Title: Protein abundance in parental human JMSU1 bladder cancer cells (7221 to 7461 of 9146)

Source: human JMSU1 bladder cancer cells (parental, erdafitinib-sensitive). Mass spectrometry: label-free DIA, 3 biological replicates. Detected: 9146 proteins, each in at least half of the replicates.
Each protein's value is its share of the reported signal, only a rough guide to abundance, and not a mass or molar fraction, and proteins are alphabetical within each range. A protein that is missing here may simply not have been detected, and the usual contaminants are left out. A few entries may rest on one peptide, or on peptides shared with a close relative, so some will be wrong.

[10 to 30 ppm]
- ABHD4 ((Lyso)-N-acylphosphatidylethanolamine lipase) [Q8TB40]
- ABHD5 (1-acylglycerol-3-phosphate O-acyltransferase ABHD5) [Q8WTS1]
- ABLIM3 (Actin-binding LIM protein 3) [O94929]
- ACAA1 (3-ketoacyl-CoA thiolase, peroxisomal) [P09110]
- ACP2 (Lysosomal acid phosphatase) [P11117]
- ADRM1 (Proteasomal ubiquitin receptor ADRM1) [Q16186]
- ALG10 (Dol-P-Glc:Glc(2)Man(9)GlcNAc(2)-PP-Dol alpha-1,2-glucosyltransferase) [Q5BKT4]
- ANAPC10 (Anaphase-promoting complex subunit 10) [Q9UM13]
- ANKRD11 (Ankyrin repeat domain-containing protein 11) [Q6UB99]
- ANKRD16 (Ankyrin repeat domain-containing protein 16) [Q6P6B7]
- ANKRD39 (Ankyrin repeat domain-containing protein 39) [Q53RE8]
- ARFGEF3 (Brefeldin A-inhibited guanine nucleotide-exchange protein 3) [Q5TH69]
- ARHGAP27 (Rho GTPase-activating protein 27) [Q6ZUM4]
- ARHGEF40 (Rho guanine nucleotide exchange factor 40) [Q8TER5]
- ARMT1 (Damage-control phosphatase ARMT1) [Q9H993]
- ATP23 (Mitochondrial inner membrane protease ATP23 homolog) [Q9Y6H3]
- ATP6V1G2 (V-type proton ATPase subunit G 2) [O95670]
- AUNIP (Aurora kinase A- and ninein-interacting protein) [Q9H7T9]
- BAX (Apoptosis regulator BAX) [Q07812]
- BCAR1 (Breast cancer anti-estrogen resistance protein 1) [P56945]
- BLTP1 (Bridge-like lipid transfer protein family member 1) [Q2LD37]
- BTBD7 (BTB/POZ domain-containing protein 7) [Q9P203]
- BTG1 (Protein BTG1) [P62324]
- C1D (Nuclear nucleic acid-binding protein C1D) [Q13901]
- C1RL (Complement C1r subcomponent-like protein) [Q9NZP8]
- C3 (Complement C3) [P01024]
- CAAP1 (Caspase activity and apoptosis inhibitor 1) [Q9H8G2]
- CCDC85B (Coiled-coil domain-containing protein 85B) [Q15834]
- CCNC (Cyclin-C) [P24863]
- CD83 (CD83 antigen) [Q01151]
- CDK8 (Cyclin-dependent kinase 8) [P49336]
- CDYL2 (Chromodomain Y-like protein 2) [Q8N8U2]
- CENPN (Centromere protein N) [Q96H22]
- CEP83 (Centrosomal protein of 83 kDa) [Q9Y592]
- CEP89 (Centrosomal protein of 89 kDa) [Q96ST8]
- CERCAM (Inactive glycosyltransferase 25 family member 3) [Q5T4B2]
- CERS1 (Ceramide synthase 1) [P27544]
- CFB (Complement factor B) [P00751]
- CHCHD6 (MICOS complex subunit MIC25) [Q9BRQ6]
- CHRAC1 (Chromatin accessibility complex protein 1) [Q9NRG0]
- CHST10 (Carbohydrate sulfotransferase 10) [O43529]
- CLK4 (Dual specificity protein kinase CLK4) [Q9HAZ1]
- CLTCL1 (Clathrin heavy chain 2) [P53675]
- CMBL (Carboxymethylenebutenolidase homolog) [Q96DG6]
- CNOT11 (CCR4-NOT transcription complex subunit 11) [Q9UKZ1]
- CNST (Consortin) [Q6PJW8]
- COL4A6 (Collagen alpha-6(IV) chain) [Q14031]
- COMMD1 (COMM domain-containing protein 1) [Q8N668]
- COMMD9 (COMM domain-containing protein 9) [Q9P000]
- CTDSP2 (Carboxy-terminal domain RNA polymerase II polypeptide A small phosphatase 2) [O14595]
- CTSA (Lysosomal protective protein) [P10619]
- DENND11 (DENN domain-containing protein 11) [A4D1U4]
- DENND6A (Protein DENND6A) [Q8IWF6]
- DEPDC5 (GATOR1 complex protein DEPDC5) [O75140]
- DESI1 (Desumoylating isopeptidase 1) [Q6ICB0]
- DHRS7B (Dehydrogenase/reductase SDR family member 7B) [Q6IAN0]
- DHX58 (ATP-dependent RNA helicase DHX58) [Q96C10]
- DNAJC14 (DnaJ homolog subfamily C member 14) [Q6Y2X3]
- DOK1 (Docking protein 1) [Q99704]
- DSTYK (Dual serine/threonine and tyrosine protein kinase) [Q6XUX3]
- DTX3 (Probable E3 ubiquitin-protein ligase DTX3) [Q8N9I9]
- EEF1AKMT4 (EEF1A lysine methyltransferase 4) [P0DPD7]
- EIF4E2 (Eukaryotic translation initiation factor 4E type 2) [O60573]
- EML1 (Echinoderm microtubule-associated protein-like 1) [O00423]
- ENTREP3 (Protein ENTREP3) [P81408]
- ESCO1 (N-acetyltransferase ESCO1) [Q5FWF5]
- F13A1 (Coagulation factor XIII A chain) [P00488]
- FAM117B (Protein FAM117B) [Q6P1L5]
- FAM171A1 (Protein FAM171A1) [Q5VUB5]
- FAM221A (Protein FAM221A) [A4D161]
- FAM76A (Protein FAM76A) [Q8TAV0]
- FAM83G (Protein FAM83G) [A6ND36]
- FDX1 (Adrenodoxin, mitochondrial) [P10109]
- FGF1 (Fibroblast growth factor 1) [P05230]
- FNBP4 (Formin-binding protein 4) [Q8N3X1]
- GATA6 (Transcription factor GATA-6) [Q92908]
- GGNBP2 (Gametogenetin-binding protein 2) [Q9H3C7]
- GGT7 (Glutathione hydrolase 7) [Q9UJ14]
- GOSR1 (Golgi SNAP receptor complex member 1) [O95249]
- GPANK1 (G patch domain and ankyrin repeat-containing protein 1) [O95872]
- GPATCH11 (G patch domain-containing protein 11) [Q8N954]
- GTF2H1 (General transcription factor IIH subunit 1) [P32780]
- GTPBP3 (5-taurinomethyluridine-[tRNA] synthase subunit GTPB3, mitochondrial) [Q969Y2]
- H2AC11/H2AC7/H2AC20/… (Histone H2A type 1) [P0C0S8]
- HELB (DNA helicase B) [Q8NG08]
- HEMK1 (MTRF1L release factor glutamine methyltransferase) [Q9Y5R4]
- HSF2 (Heat shock factor protein 2) [Q03933]
- IGSF1 (Immunoglobulin superfamily member 1) [Q8N6C5]
- ILVBL (2-hydroxyacyl-CoA lyase 2) [A1L0T0]
- ITGB3BP (Centromere protein R) [Q13352]
- ITPRIPL1 (Inositol 1,4,5-trisphosphate receptor-interacting protein-like 1) [Q6GPH6]
- JAM2 (Junctional adhesion molecule B) [P57087]
- JRKL (Jerky protein homolog-like) [Q9Y4A0]
- KAT2B (Histone acetyltransferase KAT2B) [Q92831]
- KIF16B (Kinesin-like protein KIF16B) [Q96L93]
- KIZ (Centrosomal protein kizuna) [Q2M2Z5]
- KLHL15 (Kelch-like protein 15) [Q96M94]
- KLHL8 (Kelch-like protein 8) [Q9P2G9]
- KMT2E (Inactive histone-lysine N-methyltransferase 2E) [Q8IZD2]
- LAMTOR3 (Ragulator complex protein LAMTOR3) [Q9UHA4]
- LCMT2 (tRNA wybutosine-synthesizing protein 4) [O60294]
- LLPH (Protein LLP homolog) [Q9BRT6]
- LYPLA1 (Acyl-protein thioesterase 1) [O75608]
- LYRM4 (LYR motif-containing protein 4) [Q9HD34]
- LZTR1 (Leucine-zipper-like transcriptional regulator 1) [Q8N653]
- MATN3 (Matrilin-3) [O15232]
- MAZ (Myc-associated zinc finger protein) [P56270]
- MCAT (Malonyl-CoA-acyl carrier protein transacylase, mitochondrial) [Q8IVS2]
- MDM1 (Nuclear protein MDM1) [Q8TC05]
- METTL2B (tRNA N(3)-cytidine methyltransferase METTL2B) [Q6P1Q9]
- METTL6 (tRNA N(3)-cytidine methyltransferase METTL6) [Q8TCB7]
- MFSD6 (Major facilitator superfamily domain-containing protein 6) [Q6ZSS7]
- MLLT10 (Protein AF-10) [P55197]
- MOB2 (MOB kinase activator 2) [Q70IA6]
- MON1A (Vacuolar fusion protein MON1 homolog A) [Q86VX9]
- MPHOSPH6 (M-phase phosphoprotein 6) [Q99547]
- MRGBP (MRG/MORF4L-binding protein) [Q9NV56]
- MRM1 (rRNA methyltransferase 1, mitochondrial) [Q6IN84]
- MRPS16 (Small ribosomal subunit protein bS16m) [Q9Y3D3]
- MRPS18A (Large ribosomal subunit protein mL66) [Q9NVS2]
- MRPS6 (Small ribosomal subunit protein bS6m) [P82932]
- MT-ATP6 (ATP synthase F(0) complex subunit a) [P00846]
- MTFR1 (Mitochondrial fission regulator 1) [Q15390]
- MTIF2 (Translation initiation factor IF-2, mitochondrial) [P46199]
- MTIF3 (Translation initiation factor IF-3, mitochondrial) [Q9H2K0]
- MTPN (Myotrophin) [P58546]
- NAA38 (N-alpha-acetyltransferase 38, NatC auxiliary subunit) [Q9BRA0]
- NAP1L5 (Nucleosome assembly protein 1-like 5) [Q96NT1]
- NBPF26/NBPF14 (NBPF family member NBPF26) [B4DH59]
- NDRG1 (Protein NDRG1) [Q92597]
- NECTIN3 (Nectin-3) [Q9NQS3]
- NFIL3 (Nuclear factor interleukin-3-regulated protein) [Q16649]
- NIPAL3 (NIPA-like protein 3) [Q6P499]
- NPEPL1 (Probable aminopeptidase NPEPL1) [Q8NDH3]
- NPHP3 (Nephrocystin-3) [Q7Z494]
- NPR1 (Atrial natriuretic peptide receptor 1) [P16066]
- NQO2 (Ribosyldihydronicotinamide dehydrogenase [quinone]) [P16083]
- NRAS (GTPase NRas) [P01111]
- NRGN (Neurogranin) [Q92686]
- NRM (Nurim) [Q8IXM6]
- NUDT18 (8-oxo-dGDP phosphatase NUDT18) [Q6ZVK8]
- OGFOD3 (2-oxoglutarate and iron-dependent oxygenase domain-containing protein 3) [Q6PK18]
- OXNAD1 (Oxidoreductase NAD-binding domain-containing protein 1) [Q96HP4]
- P2RX4 (P2X purinoceptor 4) [Q99571]
- PAAT (ATPase PAAT) [Q9H8K7]
- PANK1 (Pantothenate kinase 1) [Q8TE04]
- PAOX (Peroxisomal N(1)-acetyl-spermine/spermidine oxidase) [Q6QHF9]
- PEX2 (Peroxisome biogenesis factor 2) [P28328]
- PHETA2 (Sesquipedalian-2) [Q6ICB4]
- PHF12 (PHD finger protein 12) [Q96QT6]
- PHYHIPL (Phytanoyl-CoA hydroxylase-interacting protein-like) [Q96FC7]
- PIGP (Phosphatidylinositol N-acetylglucosaminyltransferase subunit P) [P57054]
- PITPNA (Phosphatidylinositol transfer protein alpha isoform) [Q00169]
- PLAUR (Urokinase plasminogen activator surface receptor) [Q03405]
- PLCD1 (1-phosphatidylinositol 4,5-bisphosphate phosphodiesterase delta-1) [P51178]
- PLD6 (Mitochondrial cardiolipin hydrolase) [Q8N2A8]
- PLEKHJ1 (Pleckstrin homology domain-containing family J member 1) [Q9NW61]
- PPTC7 (Protein phosphatase PTC7 homolog) [Q8NI37]
- PRIMPOL (DNA-directed primase/polymerase protein) [Q96LW4]
- PRUNE1 (Exopolyphosphatase PRUNE1) [Q86TP1]
- PWWP2B (PWWP domain-containing protein 2B) [Q6NUJ5]
- RAB8B (Ras-related protein Rab-8B) [Q92930]
- RAP1GAP2 (Rap1 GTPase-activating protein 2) [Q684P5]
- RARG (Retinoic acid receptor gamma) [P13631]
- RBM33 (RNA-binding protein 33) [Q96EV2]
- REEP3 (Receptor expression-enhancing protein 3) [Q6NUK4]
- REST (RE1-silencing transcription factor) [Q13127]
- RMI2 (RecQ-mediated genome instability protein 2) [Q96E14]
- RNF34 (E3 ubiquitin-protein ligase RNF34) [Q969K3]
- RORB (Nuclear receptor ROR-beta) [Q92753]
- RPP21 (Ribonuclease P protein subunit p21) [Q9H633]
- RPUSD4 (Pseudouridylate synthase RPUSD4, mitochondrial) [Q96CM3]
- RTN2 (Reticulon-2) [O75298]
- RWDD3 (RWD domain-containing protein 3) [Q9Y3V2]
- SCMH1 (Polycomb protein SCMH1) [Q96GD3]
- SCYL3 (Protein-associating with the carboxyl-terminal domain of ezrin) [Q8IZE3]
- SELENOK (Selenoprotein K) [Q9Y6D0]
- SEPHS1 (Selenide, water dikinase 1) [P49903]
- SERF2 (Small EDRK-rich factor 2) [P84101]
- SETD1B (Histone-lysine N-methyltransferase SETD1B) [Q9UPS6]
- SGO2 (Shugoshin 2) [Q562F6]
- SH3BP2 (SH3 domain-binding protein 2) [P78314]
- SKIC8 (Superkiller complex protein 8) [Q9GZS3]
- SLC25A17 (Peroxisomal membrane protein PMP34) [O43808]
- SLC35E4 (Solute carrier family 35 member E4) [Q6ICL7]
- SLC39A1 (Zinc transporter ZIP1) [Q9NY26]
- SLC39A8 (Metal cation symporter ZIP8) [Q9C0K1]
- SLC6A8 (Sodium- and chloride-dependent creatine transporter 1) [P48029]
- SLC9A8 (Sodium/hydrogen exchanger 8) [Q9Y2E8]
- SMIM13 (Small integral membrane protein 13) [P0DJ93]
- SPATA20 (Spermatogenesis-associated protein 20) [Q8TB22]
- SPHK2 (Sphingosine kinase 2) [Q9NRA0]
- SPPL2A (Signal peptide peptidase-like 2A) [Q8TCT8]
- SPRY4 (Protein sprouty homolog 4) [Q9C004]
- SRR (Serine racemase) [Q9GZT4]
- SS18L1 (Calcium-responsive transactivator) [O75177]
- ST3GAL2 (CMP-N-acetylneuraminate-beta-galactosamide-alpha-2,3-sialyltransferase 2) [Q16842]
- STRADA (STE20-related kinase adapter protein alpha) [Q7RTN6]
- SYNC (Syncoilin) [Q9H7C4]
- SYVN1 (E3 ubiquitin-protein ligase synoviolin) [Q86TM6]
- TAF10 (Transcription initiation factor TFIID subunit 10) [Q12962]
- TBC1D8B (TBC1 domain family member 8B) [Q0IIM8]
- TBC1D9 (TBC1 domain family member 9) [Q6ZT07]
- TCF12 (Transcription factor 12) [Q99081]
- TCF7L2 (Transcription factor 7-like 2) [Q9NQB0]
- THAP11 (THAP domain-containing protein 11) [Q96EK4]
- TLE1 (Transducin-like enhancer protein 1) [Q04724]
- TLK1 (Serine/threonine-protein kinase tousled-like 1) [Q9UKI8]
- TM7SF3 (Transmembrane 7 superfamily member 3) [Q9NS93]
- TMEM126A (Transmembrane protein 126A) [Q9H061]
- TMEM40 (Transmembrane protein 40) [Q8WWA1]
- TMPPE (Transmembrane protein with metallophosphoesterase domain) [Q6ZT21]
- TMUB2 (Transmembrane and ubiquitin-like domain-containing protein 2) [Q71RG4]
- TNFRSF1A (Tumor necrosis factor receptor superfamily member 1A) [P19438]
- TPRKB (EKC/KEOPS complex subunit TPRKB) [Q9Y3C4]
- TRAM2 (Translocating chain-associated membrane protein 2) [Q15035]
- TTC7A (Tetratricopeptide repeat protein 7A) [Q9ULT0]
- TUBB2A (Tubulin beta-2A chain) [Q13885]
- TXNRD3 (Thioredoxin reductase 3) [Q86VQ6]
- UBE2G1 (Ubiquitin-conjugating enzyme E2 G1) [P62253]
- UBL3 (Ubiquitin-like protein 3) [O95164]
- UBTD1 (Ubiquitin domain-containing protein 1) [Q9HAC8]
- UNC93B1 (Protein unc-93 homolog B1) [Q9H1C4]
- VEZF1 (Vascular endothelial zinc finger 1) [Q14119]
- VPS54 (Vacuolar protein sorting-associated protein 54) [Q9P1Q0]
- VSIG10 (V-set and immunoglobulin domain-containing protein 10) [Q8N0Z9]
- WASHC2C (WASH complex subunit 2C) [Q9Y4E1]
- WDR37 (WD repeat-containing protein 37) [Q9Y2I8]
- WHAMM (WASP homolog-associated protein with actin, membranes and microtubules) [Q8TF30]
- WTIP (Wilms tumor protein 1-interacting protein) [A6NIX2]
- ZDHHC2 (Palmitoyltransferase ZDHHC2) [Q9UIJ5]
- ZDHHC23 (Palmitoyltransferase ZDHHC23) [Q8IYP9]
- ZFP30 (Zinc finger protein 30 homolog) [Q9Y2G7]
- ZFPM2 (Zinc finger protein ZFPM2) [Q8WW38]
- ZFYVE21 (Zinc finger FYVE domain-containing protein 21) [Q9BQ24]
- ZNF205 (Transcriptional repressor RHIT) [O95201]
- ZNF362 (Zinc finger protein 362) [Q5T0B9]
- ZNF446 (Zinc finger protein 446) [Q9NWS9]
- ZNF771 (Zinc finger protein 771) [Q7L3S4]
- ZSCAN26 (Zinc finger and SCAN domain-containing protein 26) [Q16670]
- ZYG11A (Protein zyg-11 homolog A) [Q6WRX3]